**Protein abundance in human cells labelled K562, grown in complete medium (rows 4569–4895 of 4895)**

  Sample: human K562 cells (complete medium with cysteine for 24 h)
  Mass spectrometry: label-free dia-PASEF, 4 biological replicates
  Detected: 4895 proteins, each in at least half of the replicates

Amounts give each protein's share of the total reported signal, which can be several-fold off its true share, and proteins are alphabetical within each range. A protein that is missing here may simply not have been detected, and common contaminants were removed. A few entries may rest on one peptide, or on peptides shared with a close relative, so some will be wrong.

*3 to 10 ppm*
  ACAA2
  ALG8
  ARHGEF7
  ARSA
  ASXL1
  AURKB
  BORCS5
  BPGM
  BPNT2
  BRD9
  CASP8AP2
  CD44
  CDC20
  CDK13
  CENPP
  CERS2
  CHD7
  CLASP1
  CNOT6L/CNOT6
  CNP
  CNTROB
  COG2
  CROCCP2
  CTNNA1
  CYP51A1
  DCAF16
  DHX29
  DOCK11
  DPH1
  ELP4
  ERLIN1
  ETV6
  FAM20B
  FAM53B
  FAM83H
  FBXO2
  FLVCR1
  GALNT2
  GALNT5
  GLE1
  GPS2
  GTPBP2
  HIP1R
  HIRA
  HPF1
  HRAS
  HSPA13
  ILK
  INPP5B
  ISCA1
  ISG20L2
  ITPKA
  KLHL18
  KMT5A
  LGALS8
  LSG1
  MAEA
  MAML1
  MAP4K4
  MAPK8
  MARF1
  MBLAC2
  MED12
  MED23
  MEF2D
  MEX3A
  MGME1
  MIIP
  MLH1
  MOCS3
  MPC2
  MPG
  MRPL15
  MRPL21
  MRPL24
  MRPL35
  MXD1
  MYO9B
  NBAS
  NCOA2
  NHEJ1
  NOC3L
  NSA2
  ORC4
  OSBPL8
  PARVB
  PC
  PDPK1
  PIK3R4
  PIMREG
  PNPLA2
  POGLUT2
  POP1
  PPP2R5E
  PTK7
  PTPRA
  PTS
  R3HCC1
  RABAC1
  RELCH
  RIOK3
  RNF11
  RUFY3
  SCLY
  SCML2
  SERPINF1
  SGF29
  SHMT1
  SLC12A9
  SLC38A5
  SLC38A9
  SLC39A14
  SLC6A8
  SP4
  SPA17
  SPIN1
  STX5
  TAB3
  TATDN3
  TFPI
  TIMELESS
  TIMM22
  TIMM29
  TMBIM6
  TMCO1
  TMED7
  TMEM258
  TMX3
  TNIP2
  TRAF3IP1
  TRAPPC11
  TRAPPC2L
  TRAPPC5
  TRMT5
  TSEN34
  TTC38
  TXNIP
  VGF
  VGLL4
  VPS39
  VPS45
  VWA5A
  WASHC5
  WDR46
  WDR91
  XAB2
  YY1AP1
  ZMYM2
  ZNF644

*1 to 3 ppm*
  ABCC1
  ABHD16A
  ABITRAM
  ACBD5
  ACSL1
  AKAP11
  AKAP12
  AKT2
  ANKRD16
  ANKRD27
  ANKZF1
  APOOL
  ARID2
  ASCC1
  ATF1
  ATF6
  ATG4C
  ATP5MJ
  BHLHE40
  BICD1
  BIRC2
  BRMS1
  CASTOR2
  CCM2
  CDCA4
  CDCP1
  CEP128
  CNOT8
  COG6
  COMMD4
  CPQ
  CSNK1G2/CSNK1G3
  DDX49
  DENND1A
  DERL1
  DHX37
  DIS3L2
  DSN1
  DTWD1
  E2F5
  EGR1
  ELF2
  EPS8L2
  FAM120B
  FAM193B
  FAM219A
  FAM8A1
  FRAT2/FRAT1
  FURIN
  GALNT7
  GCDH
  GPD2
  GTF2H1
  HABP4
  HEPH
  HERC1
  HSPG2
  ICE1
  IFNGR1
  INTS4
  INTS7
  IRS2
  ITSN1
  JARID2
  KDM2A
  KIF20B
  KMT2B
  LDB1
  MAGEA3
  MAIP1
  MAP1S
  MBD6
  MCAT
  MCCC2
  METTL13
  MFAP3
  MGST3
  MIS12
  MORC2
  MRPL44
  MRPL45
  MRPL9
  MYLK3
  NEDD4
  NKIRAS2
  NOL6
  NR2C1
  NR2C2AP
  NUFIP1
  PEX1
  PGGT1B
  PI4KA
  PIGK
  PLK1
  POGLUT1
  POGLUT3
  POLR3E
  POM121
  PPOX
  PRDM10
  PUM3
  PUS7L
  RAD9A
  RFK
  RHOA
  RNASEH2B
  RNF10
  ROR2
  RPUSD2
  RRP7A
  RTN2
  SCIN
  SCO1
  SCRN3
  SEMA4C
  SENP7
  SHCBP1
  SIRT5
  SLC18B1
  SLC25A13
  SLC38A1
  SLC43A3
  SLC44A2
  SLC7A6
  SNUPN
  SPRTN
  SPTLC2
  STK11IP
  SUN2
  SUPT7L
  SWAP70
  TERF2
  THEM6
  TIMMDC1
  TMED4
  TMEM115
  TMEM167A
  TMEM41A
  TMEM63B
  TMX2
  TRIM56
  TRMT6
  TRRAP
  TUBGCP6
  UBE3C
  UBXN2B
  VPS33B
  WDR73
  ZBTB11
  ZCCHC10
  ZMIZ2
  ZNF740

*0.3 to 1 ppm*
  AQR
  ASB3
  CAPN15
  CDKN2D
  CLN3
  CLPTM1L
  DEAF1
  DOCK2
  FTO
  GPCPD1
  IGSF3
  KANSL1
  KIF21A
  LBHD1
  MEX3C
  MRPL38
  ORC5
  P2RX4
  PKMYT1
  PRKD2
  SDK1
  SRPK2
  TOMM7
  URB2
  ZNRF1

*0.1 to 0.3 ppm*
  ERO1B